**Os12g0608600 (Sulfurtransferase), Oryza sativa**

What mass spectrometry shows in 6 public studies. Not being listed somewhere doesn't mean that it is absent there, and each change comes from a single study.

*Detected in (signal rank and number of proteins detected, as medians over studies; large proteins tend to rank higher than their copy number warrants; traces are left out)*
seed | rank 620 of 6000 (1 study)
leaf | rank 1200 of 7700 (4 studies, 960 to 2600)
seedling | rank 1000 of 4200 (1 study)
shoot (Oryza sativa with Rhizoctonia solani) | rank 1100 of 4300 (1 study)
shoot | rank 1300 of 4300 (1 study)

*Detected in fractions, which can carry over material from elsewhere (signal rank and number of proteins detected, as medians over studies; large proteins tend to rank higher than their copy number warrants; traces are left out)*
shoot, extracellular vesicles | rank 1200 of 3900 (1 study)

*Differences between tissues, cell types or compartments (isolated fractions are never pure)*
Oryza sativa; seed vs leaf: 2.1x higher (n=3)